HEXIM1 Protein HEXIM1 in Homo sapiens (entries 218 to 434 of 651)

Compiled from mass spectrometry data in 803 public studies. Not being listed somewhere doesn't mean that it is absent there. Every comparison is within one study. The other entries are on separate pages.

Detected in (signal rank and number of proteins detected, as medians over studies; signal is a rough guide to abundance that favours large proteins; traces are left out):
THP-1 cells | no. 2600 of 6100 (8 studies, middle half 2300 to 3200)
C-28/I2 cells | no. 2000 of 3800 (1 study)
MOLT-16 cells | no. 1900 of 3400 (1 study)
KMS-34 cells | no. 2300 of 4700 (1 study)
HaCaT cells | no. 2900 of 7500 (4 studies, 2400 to 4600)
CCRF-CEM cells | no. 2000 of 3600 (1 study)
low-grade serous ovarian carcinoma cell lines | no. 2500 of 5500 (1 study)
MV4-11 cells | no. 2400 of 5200 (4 studies, 460 to 4300)
1321N1 cells | no. 3500 of 11000 (1 study)
U1 cells (Homo sapiens with Human immunodeficiency virus 1) | no. 2700 of 6400 (1 study)
embryoid bodies | no. 2900 of 7200 (1 study)
monocytes | no. 2100 of 3900 (1 study)
HBEC3-KT cells | no. 2300 of 4600 (1 study)
MEL202 R625G-DEG cells | no. 3000 of 7900 (1 study)
MDA-MB-468 cells | no. 2700 of 6200 (4 studies, 2100 to 3300)
NT2 cells | no. 2700 of 6100 (2 studies, 1500 to 3800)
osteosarcoma cells | no. 2900 of 7100 (1 study)
MAST109 cells | no. 3200 of 8700 (1 study)
MCF7 and T47D cells | no. 2900 of 7400 (1 study)
LGG275 astrocytoma cells | no. 2500 of 5300 (1 study)
HPAF-II cells | no. 1800 of 2700 (3 studies, 1300 to 2500)
pancreas | no. 2700 of 6200 (3 studies, 1700 to 4000)
SET-2 cells | no. 2600 of 5900 (1 study)
Ewing sarcoma cells | no. 2900 of 7300 (1 study)
KM12C cells | no. 2800 of 6800 (1 study)
U937 cells | no. 2500 of 5400 (6 studies, 1200 to 3500)
lung adenocarcinoma cells | no. 2900 of 7100 (2 studies, 1200 to 4600)
MCF10A cells | no. 2800 of 6800 (6 studies, 2000 to 3700)
MDA-MB-231-LM2 cells | no. 2600 of 5600 (1 study)
SUP-T1 cells | no. 1900 of 3100 (1 study)
LNCaP AI cells | no. 2800 of 6700 (1 study)
limbal epithelial stem cells | no. 2200 of 4100 (1 study)
KARPAS-45 cells | no. 2000 of 3400 (1 study)
MOLT-4 cells | no. 2600 of 5600 (2 studies, 2300 to 2900)
tonsil | no. 2500 of 5000 (1 study)
iPSC-derived microglia | no. 2800 of 6500 (1 study)
UM-UC-3 cells | no. 2500 of 5200 (1 study)
MFM223 and MDA-MB-231 cells | no. 2900 of 6900 (1 study)
glioma stem cells | no. 2900 of 7000 (3 studies, 1800 to 3400)
WaGa cells (Homo sapiens with Merkel cell polyomavirus) | no. 2300 of 4200 (1 study)
induced pluripotent stem cells | no. 3100 of 7900 (9 studies, middle half 2500 to 3400)
NB4 cells | no. 2500 of 4900 (2 studies, 2100 to 2900)
HL-60 cells | no. 2600 of 5600 (2 studies, 1400 to 3900)
myotubes | no. 2500 of 4800 (1 study)
Calu-3 cells | no. 3100 of 7400 (2 studies, 2500 to 3600)
OKF6/TERT1 cells | no. 2300 of 4100 (1 study)
A549 cells (Homo sapiens with Influenza B virus) | no. 2600 of 5300 (1 study)
A-498 cells | no. 2600 of 5300 (2 studies, 1900 to 3300)
451Lu cells | no. 2200 of 4000 (1 study)
KM12 cells | no. 2600 of 5500 (2 studies, 2100 to 3200)
Ramos cells | no. 2900 of 6600 (3 studies, 2700 to 3700)
SUM159PT cells | no. 2700 of 5600 (5 studies, 1800 to 3200)
cortical organoids | no. 2500 of 4900 (1 study)
AC16 cells | no. 2900 of 6500 (2 studies, 2800 to 2900)
PEER cells | no. 2100 of 3400 (1 study)
mobilized peripheral blood CD34+ cells | no. 3300 of 8300 (1 study)
H226 cells | no. 2000 of 3100 (1 study)
MKL-1 cells (Homo sapiens with Merkel cell polyomavirus) | no. 2200 of 3900 (1 study)
SIG-M5 cells | no. 2700 of 5800 (1 study)
glioblastoma primary cells | no. 2000 of 3200 (1 study)
H1299 cells | no. 3100 of 7300 (3 studies, 2400 to 3300)
melanoma tumor | no. 1900 of 2700 (1 study)
urothelial tumor cells | no. 2200 of 3700 (1 study)
ES-2 cells | no. 2500 of 4800 (1 study)
LUHMES cells | no. 2500 of 4700 (2 studies, 2000 to 3000)
SD-1 cells | no. 2700 of 5700 (1 study)
differentiated neural progenitor cells | no. 2800 of 5900 (1 study)
nasal mucosa | no. 2300 of 4000 (1 study)
GAMG cells | no. 3100 of 7000 (2 studies, 2800 to 3300)
urothelial tumoroids | no. 2300 of 3800 (1 study)
skin fibroblasts | no. 2500 of 4500 (6 studies, 2100 to 3700)
colon organoids | no. 3200 of 7500 (1 study)
RPTEC/TERT1 cells | no. 2100 of 3300 (2 studies, 1700 to 2600)
BJ-5ta cells | no. 3000 of 6400 (1 study)
HT-29 cells | no. 3400 of 8300 (4 studies, 1800 to 5200)
lung | no. 3500 of 8800 (3 studies, 2400 to 3600)
GP2d cells | no. 2900 of 6200 (1 study)
NLF cells | no. 2200 of 3600 (1 study)
UT-7 cells | no. 2900 of 5900 (1 study)
T cells | no. 2400 of 4200 (4 studies, 1800 to 3200)
cerebral organoids | no. 3100 of 6800 (5 studies, 2500 to 4500)
pancreatic islets | no. 2700 of 5200 (2 studies, 1900 to 3500)
dermal fibroblasts | no. 3000 of 6200 (4 studies, 2000 to 4600)
umbilical vein endothelial cells | no. 2800 of 5600 (2 studies, 1800 to 3800)
skin organoid epidermis | no. 3200 of 7100 (1 study)
AGS cells | no. 2700 of 5300 (3 studies, 2300 to 2800)
bronchial epithelial cells (Homo sapiens with Severe acute respiratory syndrome coronavirus 2) | no. 2800 of 5400 (1 study)
HEL92.1.7 cells | no. 2900 of 5800 (1 study)
cultured cancer cells | no. 3500 of 8300 (1 study)
liver spheroids | no. 2900 of 5900 (1 study)
iPSC-derived myoblasts | no. 2900 of 5700 (1 study)
NB1 cells | no. 3500 of 8300 (2 studies, 2700 to 4300)
iPSC-derived cardiac cells | no. 3200 of 6800 (1 study)
bone marrow plasma cells | no. 2700 of 4900 (2 studies)
urothelial cells (Homo sapiens with BK polyomavirus) | no. 3300 of 7500 (1 study)
PNT1A cells | no. 2800 of 5300 (1 study)
trophectoderm-like cells | no. 3600 of 8600 (1 study)
PLB-985 cells | no. 3000 of 5900 (1 study)
jejunal mucosa | no. 3100 of 6400 (1 study)
TEX cells | no. 3200 of 6800 (1 study)
cartilage chondrocytes | no. 2200 of 3100 (1 study)
JJN-3 cells | no. 3600 of 8400 (1 study)
Calu-3 cells (Homo sapiens with Severe acute respiratory syndrome coronavirus 2) | no. 3400 of 7400 (3 studies, 2600 to 3600)
ovarian clear cell carcinoma cells | no. 3100 of 6100 (1 study)
OCI-AML5 cells | no. 3000 of 5900 (1 study)
bronchial epithelial cells (Homo sapiens with Severe acute respiratory syndrome-related coronavirus) | no. 2900 of 5400 (1 study)
mammary xenograft tumor (Homo sapiens with Mus musculus) | no. 3500 of 8100 (1 study)
U-87 MG cells | no. 3500 of 7900 (2 studies, 3100 to 3900)
iPSC-derived retinal pigment epithelium | no. 3400 of 7600 (1 study)
N/TERT keratinocytes | no. 2700 of 4700 (1 study)
Mono-Mac-6 cells | no. 3100 of 6000 (1 study)
fibroblasts | no. 3300 of 7000 (4 studies, 3000 to 4400)
SCaBER cells | no. 2900 of 5400 (1 study)
MM6 cells | no. 3000 of 5900 (1 study)
iPSC-derived cardiomyocyte differentiation culture | no. 2600 of 4400 (1 study)
coronary artery endothelial cells | no. 2500 of 3900 (2 studies, 2000 to 3000)
urothelial cells | no. 3400 of 7500 (1 study)
bronchial epithelial cells | no. 2900 of 5500 (1 study)
KG-1a cells | no. 3100 of 6000 (1 study)
H9 embryonic stem cells | no. 2700 of 4600 (1 study)
cancer-associated fibroblasts | no. 3200 of 6400 (1 study)
iPSC-derived midbrain progenitor cells | no. 3300 of 6700 (1 study)
monocyte-derived mature dendritic cells | no. 2500 of 3900 (1 study)
choroid plexus organoids | no. 3200 of 6300 (1 study)
EOL-1 cells | no. 3100 of 5900 (1 study)
hepatic progenitor cells | no. 2400 of 3400 (1 study)
keratinocytes | no. 2600 of 4200 (1 study)
stratum corneum | no. 2400 of 3500 (1 study)
acute myeloid leukemia cells | no. 2700 of 4300 (1 study)
induced neurons | no. 3600 of 7600 (3 studies, 2200 to 6200)
HAP1 cells | no. 3500 of 7100 (8 studies, middle half 2800 to 4000)
HFFF-TERT fibroblasts (Homo sapiens with Human betaherpesvirus 5) | no. 3400 of 7000 (2 studies, 3300 to 3600)
kidney tubular epithelial cells | no. 3900 of 9200 (1 study)
HFFF-TERT fibroblasts (Homo sapiens with human cytomegalovirus) | no. 3500 of 7300 (1 study)
induced regulatory T cells | no. 2400 of 3500 (1 study)
lung tumor | no. 3400 of 6800 (2 studies, 3200 to 3700)
Panc 10.05 cells | no. 3100 of 5500 (1 study)
AML blasts | no. 3200 of 5800 (2 studies, 3100 to 3300)
kidney tubules | no. 2900 of 5000 (1 study)
NBL-S cells | no. 2600 of 3900 (1 study)
memory T cells | no. 3100 of 5500 (1 study)
OCI-AML3 cells | no. 2800 of 4300 (3 studies, 2500 to 3200)
trophoblast stem cells | no. 2800 of 4400 (1 study)
epidermis of skin equivalent | no. 2500 of 3700 (1 study)
peripheral blood AML blasts | no. 3100 of 5500 (1 study)
DKFZ-BT40 cells | no. 3200 of 5600 (1 study)
HPAC cells | no. 3300 of 6100 (1 study)
osteoblasts | no. 3600 of 7100 (1 study)
1BR3-hTERT cells | no. 3600 of 7400 (1 study)
ovarian tumor | no. 3600 of 7300 (3 studies, 3000 to 4200)
SaOS-2 cells | no. 3100 of 5400 (2 studies, 2100 to 4100)
oral squamous cell carcinoma | no. 2900 of 4600 (1 study)
Huh7 xenograft tumor (Homo sapiens with Mus musculus) | no. 2800 of 4400 (1 study)
dental pulp stem cells | no. 2800 of 4400 (1 study)
meibomian gland carcinoma cells | no. 2600 of 3800 (1 study)
RCC4 cells | no. 3400 of 6300 (1 study)
monocyte-derived mature dendritic cells (Homo sapiens with Human alphaherpesvirus 1) | no. 2700 of 3900 (1 study)
MOLM-13 cells | no. 3700 of 7600 (2 studies, 3100 to 4400)
HFFF2 cells (Homo sapiens with Human betaherpesvirus 5) | no. 3500 of 6800 (1 study)
LNCaP cells | no. 3500 of 6400 (4 studies, 2700 to 5100)
JeKo-1 cells | no. 3200 of 5500 (1 study)
naive T cells | no. 3200 of 5400 (1 study)
QBI-293 cells | no. 3600 of 7000 (1 study)
SK-N-BE(2) cells | no. 3600 of 6800 (2 studies, 2600 to 4500)
monocyte-derived mature dendritic cells (Homo sapiens with Human alphaherpesvirus 2) | no. 2700 of 3900 (1 study)
KG-1 cells | no. 3400 of 6000 (1 study)
BT40 cells | no. 3000 of 4600 (1 study)
SK-MEL-28 cells | no. 4500 of 11000 (1 study)
stem cell-derived cardiomyocyte aggregates | no. 2700 of 4000 (1 study)
foreskin fibroblasts | no. 3700 of 7200 (1 study)
breast | no. 3300 of 5900 (1 study)
enteroids | no. 3500 of 6300 (1 study)
H4 cells | no. 3200 of 5100 (1 study)
breast tumor | no. 3400 of 5800 (2 studies, 2600 to 4200)
KGN cells | no. 2800 of 4100 (3 studies, 2300 to 3300)
MDA-MB-415 cells | no. 2800 of 4000 (1 study)
Mast97 cells | no. 4100 of 8700 (1 study)
ME-1 cells | no. 3400 of 5800 (1 study)
renal proximal tubular epithelial cells (Homo sapiens with BK polyomavirus) | no. 3800 of 7500 (1 study)
HFF-1 cells (Homo sapiens with Human betaherpesvirus 5) | no. 3200 of 5100 (1 study)
tumor pericytes | no. 3300 of 5600 (1 study)
KBM-7 cells | no. 3900 of 7500 (1 study)
ML-2 cells | no. 3400 of 5800 (1 study)
SK-N-BE(2) cells (Homo sapiens with Human alphaherpesvirus 3) | no. 3300 of 5600 (1 study)
colorectal adenoma | no. 3200 of 5200 (2 studies, 3200 to 3300)
cardiac organoids | no. 3600 of 6600 (1 study)
liver | no. 3300 of 5300 (5 studies, 2900 to 4000)
CD8+ CAR-T cells | no. 3600 of 6400 (1 study)
naive pluripotent stem cells | no. 3000 of 4300 (1 study)
SH-SY5Y cells | no. 4000 of 8000 (10 studies, middle half 3300 to 4300)
midbrain organoids | no. 3600 of 6300 (1 study)
neural stem cells | no. 4100 of 8400 (2 studies, 3600 to 4700)
microglia | no. 3800 of 7200 (1 study)
valve interstitial cells | no. 3900 of 7600 (1 study)
THP-1 macrophages | no. 3400 of 5500 (6 studies, 2700 to 4600)
iPSC-derived neural cells | no. 4100 of 8300 (1 study)
HK-2 cells (Homo sapiens with Severe acute respiratory syndrome coronavirus 2) | no. 3000 of 4300 (1 study)
OV81.2 cells | no. 3800 of 7200 (1 study)
exocrine pancreas | no. 3500 of 5800 (2 studies, 3300 to 3600)
cultured breast cell line | no. 3800 of 6900 (1 study)
renal proximal tubular epithelial cells | no. 3900 of 7500 (1 study)
mesenchymal stem cells | no. 3800 of 6900 (2 studies, 3400 to 4200)
NALM-6 cells | no. 4100 of 8100 (1 study)
PL-21 cells | no. 3500 of 5700 (1 study)
N/TERT-1 keratinocytes | no. 3800 of 6900 (1 study)
THP-1 cells (Homo sapiens with Semliki Forest virus) | no. 3200 of 4900 (1 study)
MEG-01 cells | no. 3900 of 7300 (2 studies, 3700 to 4200)
peripheral blood mononuclear cells | no. 3700 of 6300 (3 studies, 2800 to 3900)
medulloblastoma | no. 4100 of 7700 (2 studies, 3900 to 4300)
peripheral blood leukemia cells | no. 3500 of 5600 (3 studies, 3400 to 3500)
fibroblasts (Homo sapiens with human cytomegalovirus) | no. 3800 of 6600 (1 study)
granulosa cells | no. 3300 of 5200 (2 studies, 2900 to 3800)
MM.1S cells | no. 3700 of 6400 (4 studies, 2400 to 5600)
pleura | no. 3500 of 5500 (1 study)
skin | no. 3400 of 5200 (1 study)
pelvis bone marrow | no. 3500 of 5500 (1 study)
K029A cells | no. 3700 of 6300 (1 study)